# Cavia porcellus Uncharacterized protein (ARHGEF6)

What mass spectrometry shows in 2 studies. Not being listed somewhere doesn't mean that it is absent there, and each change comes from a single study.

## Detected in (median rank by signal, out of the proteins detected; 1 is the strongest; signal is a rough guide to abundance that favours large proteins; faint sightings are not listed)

• choroid	#1000 of 6700 (1 study)
• sclera	#1600 of 6100 (1 study)

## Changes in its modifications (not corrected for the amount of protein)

• S637 phosphorylation (XP_013002402.2): left ventricle free wall of guinea pig hearts | aortic constriction plus isoproterenol heart failure vs sham control | 1.4x higher (n=4)